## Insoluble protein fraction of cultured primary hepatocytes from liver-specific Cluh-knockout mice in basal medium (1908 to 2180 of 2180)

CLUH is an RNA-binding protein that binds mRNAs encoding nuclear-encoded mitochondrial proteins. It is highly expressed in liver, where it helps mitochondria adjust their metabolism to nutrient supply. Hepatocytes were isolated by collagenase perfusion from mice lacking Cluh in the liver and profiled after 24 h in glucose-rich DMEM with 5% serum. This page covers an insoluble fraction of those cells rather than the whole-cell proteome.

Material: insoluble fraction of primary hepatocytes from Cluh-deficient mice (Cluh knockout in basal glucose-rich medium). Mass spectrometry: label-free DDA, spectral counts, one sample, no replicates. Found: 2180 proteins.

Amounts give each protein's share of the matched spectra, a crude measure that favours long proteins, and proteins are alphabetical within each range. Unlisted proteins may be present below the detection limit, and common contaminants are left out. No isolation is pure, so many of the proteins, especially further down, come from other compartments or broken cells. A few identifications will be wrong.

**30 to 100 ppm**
Gene	Protein
Abcb10	ATP-binding cassette sub-family B member 10, mitochondrial
Abcf1	ATP-binding cassette sub-family F member 1
Acad12	Acyl-Coenzyme A dehydrogenase family, member 12
Acp1	Low molecular weight phosphotyrosine protein phosphatase
Acp5	Tartrate-resistant acid phosphatase type 5
Actn1	Alpha-actinin-1
Aimp2	Aminoacyl tRNA synthase complex-interacting multifunctional protein 2
Akr1c12	Aldo-keto reductase AKR1C12
Aldh16a1	Aldehyde dehydrogenase family 16 member A1
Alg9	Alpha-1,2-mannosyltransferase ALG9
Amfr	E3 ubiquitin-protein ligase AMFR
Ankle2	Ankyrin repeat and LEM domain-containing protein 2
Arf4	ADP-ribosylation factor 4
Arfip1	Arfaptin-1
Arglu1	Arginine and glutamate-rich protein 1
Asgr2	Asialoglycoprotein receptor 2
Atp6v0c	V-type proton ATPase 16 kDa proteolipid subunit c
Atp6v1g1	V-type proton ATPase subunit G 1
Atpaf1	ATP synthase mitochondrial F1 complex assembly factor 1
Atxn2	Ataxin-2
Bag3	BAG family molecular chaperone regulator 3
Baz1b	Tyrosine-protein kinase BAZ1B
Bnip3l	BCL2/adenovirus E1B 19 kDa protein-interacting protein 3-like
Bola3	BolA-like protein 3
Btf3l4	Transcription factor BTF3 homolog 4
C1s1	Complement C1s-1 subcomponent
C5	Complement C5
Ca1	Carbonic anhydrase 1
Ca14	Carbonic anhydrase 14
Capza1	F-actin-capping protein subunit alpha-1
Ccn1	CCN family member 1
Cd2ap	CD2-associated protein
Cd47	Leukocyte surface antigen CD47
Cds2	Phosphatidate cytidylyltransferase 2
Cebpz	CCAAT/enhancer-binding protein zeta
Chchd2	Coiled-coil-helix-coiled-coil-helix domain-containing protein 2
Clint1	Clathrin interactor 1
Cmc1	COX assembly mitochondrial protein homolog
Cmc2	COX assembly mitochondrial protein 2 homolog
Cnpy4	Protein canopy homolog 4
Copg1	Coatomer subunit gamma-1
Cops3	COP9 signalosome complex subunit 3
Cox20	Cytochrome c oxidase assembly protein COX20, mitochondrial
Cox7c	Cytochrome c oxidase subunit 7C, mitochondrial
Cpsf6	Cleavage and polyadenylation specificity factor subunit 6
Creld1	Protein disulfide isomerase Creld1
Csnk2a1	Casein kinase II subunit alpha
Cul1	Cullin-1
Cul3	Cullin-3
Cux1	Homeobox protein cut-like 1
Cyp2c50	Cytochrome P450 2C50
Cyp3a25	Cytochrome P450 3A25
Cyp3a41a	Cytochrome P450 3A41
Cyp8b1	7-alpha-hydroxycholest-4-en-3-one 12-alpha-hydroxylase
Ddi2	Protein DDI1 homolog 2
Dhcr7	7-dehydrocholesterol reductase
Dhx30	ATP-dependent RNA helicase DHX30
Dmac2l	ATP synthase subunit s, mitochondrial
Dnajb14	DnaJ homolog subfamily B member 14
Dnajc5	DnaJ homolog subfamily C member 5
Dpm1	Dolichol-phosphate mannosyltransferase subunit 1
Dpy30	Protein dpy-30 homolog
Dpyd	Dihydropyrimidine dehydrogenase [NADP(+)]
Drg1	Developmentally-regulated GTP-binding protein 1
Dtx3l	E3 ubiquitin-protein ligase DTX3L
Ecsit	Evolutionarily conserved signaling intermediate in Toll pathway, mitochondrial
Eea1	Early endosome antigen 1
Eefsec	Selenocysteine-specific elongation factor
Efr3a	Protein EFR3 homolog A
Ehd1	EH domain-containing protein 1
Elac2	Zinc phosphodiesterase ELAC protein 2
Elovl5	Very long chain fatty acid elongase 5
Erlin1	Erlin-1
Ermp1	Endoplasmic reticulum metallopeptidase 1
Esyt2	Extended synaptotagmin-2
Etf1	Eukaryotic peptide chain release factor subunit 1
Fabp2	Fatty acid-binding protein, intestinal
Fam3c	Protein FAM3C
Farp1	FERM, ARHGEF and pleckstrin domain-containing protein 1
Fcgrt	IgG receptor FcRn large subunit p51
Fhit	Bis(5'-adenosyl)-triphosphatase
Fmo2	Dimethylaniline monooxygenase [N-oxide-forming] 2
Foxred1	FAD-dependent oxidoreductase domain-containing protein 1
Fxr1	RNA-binding protein FXR1
gag-pro-pol	Gag-Pol polyprotein
Glce	D-glucuronyl C5-epimerase
Gls	Glutaminase kidney isoform, mitochondrial
Gm58354	Predicted gene, 58354
Gnb1	Guanine nucleotide-binding protein G(I)/G(S)/G(T) subunit beta-1
Gne	Bifunctional UDP-N-acetylglucosamine 2-epimerase/N-acetylmannosamine kinase
Golga3	Golgin subfamily A member 3
Gorasp2	Golgi reassembly-stacking protein 2
Gss	Glutathione synthetase
Hax1	HCLS1-associated protein X-1
Hexa	Beta-hexosaminidase subunit alpha
Hnrnpa3	Heterogeneous nuclear ribonucleoprotein A3
Hnrnpul1	Heterogeneous nuclear ribonucleoprotein U-like protein 1
Hspa1a	Heat shock 70 kDa protein 1A
Hspb8	Heat shock protein beta-8
Igkc	Immunoglobulin kappa constant
Inf2	Inverted formin-2
Insr	Insulin receptor
Ints10	Integrator complex subunit 10
IntS13	Integrator complex subunit 13
Isca1	Iron-sulfur cluster assembly 1 homolog, mitochondrial
Itga3	Integrin alpha-3
Kyat1	Kynurenine--oxoglutarate transaminase 1
Lamtor5	Ragulator complex protein LAMTOR5
Larp4b	La-related protein 4B
Lpgat1	Acyl-CoA:lysophosphatidylglycerol acyltransferase 1
Lsm12	Protein LSM12
Luc7l2	Putative RNA-binding protein Luc7-like 2
Lyrm2	LYR motif-containing protein 2
Magohb	Protein mago nashi homolog 2
Mical2	[F-actin]-monooxygenase MICAL2
Mpdu1	Mannose-P-dolichol utilization defect 1 protein
Mrpl17	Large ribosomal subunit protein bL17m
Mrpl55	Large ribosomal subunit protein mL55
Mrps16	Small ribosomal subunit protein bS16m
Mrps2	Small ribosomal subunit protein uS2m
Mrps30	Large ribosomal subunit protein mL65
Mrto4	mRNA turnover protein 4 homolog
Msmo1	Methylsterol monooxygenase 1
Msrb2	Methionine-R-sulfoxide reductase B2, mitochondrial
Mthfd2	Bifunctional methylenetetrahydrofolate dehydrogenase/cyclohydrolase, mitochondrial
Mtnd5	NADH-ubiquinone oxidoreductase chain 5
Mtx2	Metaxin-2
Myl12b	Myosin regulatory light chain 12B
Nags	N-acetylglutamate synthase, mitochondrial
Nap1l1	Nucleosome assembly protein 1-like 1
Nars2	Asparaginyl-tRNA synthetase
Ndufaf7	Protein arginine methyltransferase NDUFAF7, mitochondrial
Ndufb1	NADH dehydrogenase [ubiquinone] 1 beta subcomplex subunit 1
Neb	Nebulin
Nfxl1	Nuclear transcription factor, X-box binding-like 1
Nhp2	H/ACA ribonucleoprotein complex subunit 2
Nmi	N-myc-interactor
Nmnat3	Nicotinamide/nicotinic acid mononucleotide adenylyltransferase 3
Noc2l	Nucleolar complex protein 2 homolog
Nop10	H/ACA ribonucleoprotein complex subunit 3
Nqo1	NAD(P)H dehydrogenase [quinone] 1
Nsfl1c	NSFL1 cofactor p47
Nt5dc3	5'-nucleotidase domain-containing protein 3
Nt5e	5'-nucleotidase
Nudt8	Mitochondrial coenzyme A diphosphatase NUDT8
Nudt9	ADP-ribose pyrophosphatase, mitochondrial
Odr4	Protein odr-4 homolog
Orm1	Alpha-1-acid glycoprotein 1
Ostc	Oligosaccharyltransferase complex subunit OSTC
Oxnad1	Oxidoreductase NAD-binding domain-containing protein 1
Parl	Presenilin-associated rhomboid-like protein, mitochondrial
Pcbp2	Poly(rC)-binding protein 2
Pctp	Phosphatidylcholine transfer protein
Pdap1	28 kDa heat- and acid-stable phosphoprotein
Pdlim5	PDZ and LIM domain protein 5
Pes1	Pescadillo homolog
Pet100	Protein PET100 homolog, mitochondrial
Pex11b	Peroxisomal membrane protein 11B
Pex19	Peroxisomal biogenesis factor 19
Pgghg	Protein-glucosylgalactosylhydroxylysine glucosidase
Pgrmc2	Membrane-associated progesterone receptor component 2
Pkm	Pyruvate kinase PKM
Plrg1	Pleiotropic regulator 1
Pmm2	Phosphomannomutase 2
Ppp4r3a	Serine/threonine-protein phosphatase 4 regulatory subunit 3A
Prkaca	cAMP-dependent protein kinase catalytic subunit alpha
Prkag1	5'-AMP-activated protein kinase subunit gamma-1
Prpf3	U4/U6 small nuclear ribonucleoprotein Prp3
Prpf31	U4/U6 small nuclear ribonucleoprotein Prp31
Prpf40a	Pre-mRNA-processing factor 40 homolog A
Prps1	Ribose-phosphate pyrophosphokinase 1
Psmd9	26S proteasome non-ATPase regulatory subunit 9
Pspc1	Paraspeckle component 1
Ptcd2	Pentatricopeptide repeat-containing protein 2, mitochondrial
Pter	N-acetyltaurine hydrolase
Ptgr2	Prostaglandin reductase 2
Ptms	Parathymosin
Pttg1ip	Pituitary tumor-transforming gene 1 protein-interacting protein
Pvr	Tumor-associated glycoprotein E4
Q61877	Envelope protein
Q8BZ07	Signal recognition particle 19 kDa protein
Q9D937	Uncharacterized protein C11orf98 homolog
Qrsl1	Glutamyl-tRNA(Gln) amidotransferase subunit A, mitochondrial
Rab22a	Ras-related protein Rab-22A
Rab32	Ras-related protein Rab-32
Rab43	Ras-related protein Rab-43
Rad50	DNA repair protein RAD50
Ran	GTP-binding nuclear protein Ran
Ranbp1	Ran-specific GTPase-activating protein
Rarres2	Retinoic acid receptor responder protein 2
Rbbp4	Histone-binding protein RBBP4
Rbm39	RNA-binding protein 39
Rbm47	RNA-binding protein 47
Rdh10	Retinol dehydrogenase 10
Rint1	RAD50-interacting protein 1
Rnf149	E3 ubiquitin-protein ligase RNF149
Rnh1	Ribonuclease inhibitor
Rock1	Rho-associated protein kinase 1
Romo1	Reactive oxygen species modulator 1
Rps19bp1	Active regulator of SIRT1
Rps29	Small ribosomal subunit protein uS14
Rtn4ip1	NAD(P)H oxidoreductase RTN4IP1, mitochondrial
Rtp4	Receptor-transporting protein 4
S100a11	Protein S100-A11
Sars1	Serine--tRNA ligase, cytoplasmic
Sart1	U4/U6.U5 tri-snRNP-associated protein 1
Sdhaf2	Succinate dehydrogenase assembly factor 2, mitochondrial
Sec16a	Protein transport protein Sec16A
Seh1l	Nucleoporin SEH1
Selenoo	Protein adenylyltransferase SelO, mitochondrial
Selenos	Selenoprotein S
Serp1	Stress-associated endoplasmic reticulum protein 1
Serpina10	Protein Z-dependent protease inhibitor
Serpina3n	Serine protease inhibitor A3N
Serpinf1	Pigment epithelium-derived factor
Serpinf2	Alpha-2-antiplasmin
Sf3b5	Splicing factor 3B subunit 5
Sh3bgrl	Adapter Sh3bgrl
Slc16a7	Monocarboxylate transporter 2
Slc25a19	Mitochondrial thiamine pyrophosphate carrier
Slc25a44	Solute carrier family 25 member 44
Slc30a1	Proton-coupled zinc antiporter SLC30A1
Slc35a3	UDP-N-acetylglucosamine transporter
Slc39a4	Zinc transporter ZIP4
Slc39a7	Zinc transporter SLC39A7
Slc4a1	Band 3 anion transport protein
Smap	Small acidic protein
Smc1a	Structural maintenance of chromosomes protein 1A
Smc3	Structural maintenance of chromosomes protein 3
Snap23	Synaptosomal-associated protein 23
Snca	Alpha-synuclein
Snrpb	Small nuclear ribonucleoprotein-associated protein B
Snrpb2	U2 small nuclear ribonucleoprotein B''
Sorbs2	Sorbin and SH3 domain-containing protein 2
Spats2l	SPATS2-like protein
Srxn1	Sulfiredoxin-1
Steap3	Metalloreductase STEAP3
Stx18	Syntaxin-18
Stx7	Syntaxin-7
Sumo2	Small ubiquitin-related modifier 2
Supt5h	Transcription elongation factor SPT5
Supv3l1	ATP-dependent RNA helicase SUPV3L1, mitochondrial
Tapt1	Transmembrane anterior posterior transformation protein 1
Tcf25	Ribosome quality control complex subunit TCF25
Tcof1	Treacle protein
Timm23	Mitochondrial import inner membrane translocase subunit Tim23
Tjp1	Tight junction protein 1
Tjp2	Tight junction protein 2
Tlcd2	TLC domain-containing protein 2
Tmed5	Transmembrane emp24 domain-containing protein 5
Tmed7	Transmembrane emp24 domain-containing protein 7
Tmem126a	Transmembrane protein 126A
Tmem135	Transmembrane protein 135
Tmem38b	Trimeric intracellular cation channel type B
Tmem41b	Transmembrane protein 41B
Tmod3	Tropomodulin-3
Tmtc3	Protein O-mannosyl-transferase TMTC3
Tra2b	Transformer-2 protein homolog beta
Trip11	Thyroid hormone receptor interactor 11
Trmt10c	tRNA methyltransferase 10 homolog C
Trnt1	CCA tRNA nucleotidyltransferase 1, mitochondrial
Tstd1	Thiosulfate sulfurtransferase (rhodanese)-like domain containing 1
Twf1	Twinfilin-1
Txnrd3	Thioredoxin reductase 3
Ufd1	Ubiquitin recognition factor in ER-associated degradation protein 1
Uqcc1	Ubiquinol-cytochrome c reductase complex assembly factor 1
Usp39	Ubiquitin carboxyl-terminal hydrolase 39
Vars2	Valine--tRNA ligase, mitochondrial
Vps45	Vacuolar protein sorting-associated protein 45
Ybx3	Y-box-binding protein 3
Yes1	Tyrosine-protein kinase Yes
Ythdf3	YTH domain-containing family protein 3
Zc3hav1	Zinc finger CCCH-type antiviral protein 1